Title: Danio rerio stam, Signal transducing adaptor molecule (SH3 domain and ITAM motif) 1

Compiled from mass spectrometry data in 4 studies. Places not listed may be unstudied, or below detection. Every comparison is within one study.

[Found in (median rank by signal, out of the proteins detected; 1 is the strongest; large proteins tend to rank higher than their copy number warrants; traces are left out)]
  eye; #1700 of 2700 (1 study)
  larval trunk; #2600 of 5700 (1 study)
  ventricle; #3100 of 5000 (1 study)
  atrium; #3300 of 5300 (1 study)
  PAC2 cells; #4100 of 6400 (1 study)